**Mus musculus Clk2, Dual specificity protein kinase CLK2**

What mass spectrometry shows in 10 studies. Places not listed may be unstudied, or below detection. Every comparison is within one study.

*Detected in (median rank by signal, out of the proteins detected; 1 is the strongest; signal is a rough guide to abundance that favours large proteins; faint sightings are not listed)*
• mIMCD3 cells — rank 2600 of 5400 (1 study)
• NIH-3T3 cells — rank 2900 of 5700 (1 study)
• MIN6 cells — rank 4900 of 8300 (1 study)
• Hepa 1-6 cells — rank 4900 of 7800 (1 study)
• anterior presomitic mesoderm — rank 4900 of 7500 (1 study)
• hematopoietic progenitor cells — rank 4600 of 6600 (1 study)
• somites — rank 5000 of 7500 (1 study)
• embryonic fibroblasts — rank 5800 of 8800 (1 study)

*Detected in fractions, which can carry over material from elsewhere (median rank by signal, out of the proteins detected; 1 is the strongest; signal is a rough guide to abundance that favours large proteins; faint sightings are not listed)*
• embryonic stem cells, chromatin — rank 1700 of 7900 (1 study)

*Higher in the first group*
• activated vs naive, in primary B cells from mouse lymph nodes: 2.2x (n=3)
• LPS and IL-4 (24 h) vs naive, in CD19+ B cells sorted from lymph nodes of adult C57BL/6 mice: 2x (n=3)
• 48 h of epiblast-like cell induction vs untreated, in mouse embryonic stem cells (E14TG2a) differentiated towards epiblast-like cells: 2.1x (n=4)

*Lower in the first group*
• anti-CD40 (40 h) vs naive, in B cells purified from lymph nodes of adult C57BL/6 mice: 2.6x (n=3)
• anti-IgM + anti-CD40 (40 h) vs naive, in B cells purified from lymph nodes of adult C57BL/6 mice: 1.7x (n=3)